CHLRE_01g015850v5 (Uncharacterized protein), Chlamydomonas reinhardtii

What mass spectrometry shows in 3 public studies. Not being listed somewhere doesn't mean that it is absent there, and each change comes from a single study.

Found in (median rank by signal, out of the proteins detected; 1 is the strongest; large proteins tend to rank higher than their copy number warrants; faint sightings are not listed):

• cultured cells: #6800 of 11000 (1 study)

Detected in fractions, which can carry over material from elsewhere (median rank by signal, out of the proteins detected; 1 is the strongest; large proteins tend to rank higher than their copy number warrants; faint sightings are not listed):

• cultured cells, cilia: #88 of 820 (1 study)
• cilia: #310 of 1100 (1 study)